# uvrA, UvrABC system protein A in Bordetella pertussis

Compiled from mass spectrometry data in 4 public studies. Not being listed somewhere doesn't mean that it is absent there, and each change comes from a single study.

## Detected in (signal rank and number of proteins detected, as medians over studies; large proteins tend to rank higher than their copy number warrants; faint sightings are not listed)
- cultured cells | rank 760 of 1500 (4 studies, 550 to 1200)

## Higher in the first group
- Bordetella pertussis Tohama I cultured in Steiner-Scholte medium | hfq deletion vs wild type, both in iron-depleted medium | quantified only in hfq mutant iron-depleted (n=4)

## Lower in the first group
- Bordetella pertussis Tohama I cultured in Steiner-Scholte medium | hfq deletion vs wild type, both in iron-replete medium | 2.4× (n=4)
- Bordetella pertussis Tohama I cultured in Steiner-Scholte medium | iron-depleted vs iron-replete medium, wild type | quantified only in WT iron-replete (n=4)
- Bordetella pertussis Tohama I bacterial cells grown in Stainer-Scholte medium | JN1 rplN 5'-UTR mutant vs wild type | 2.1× (n=3)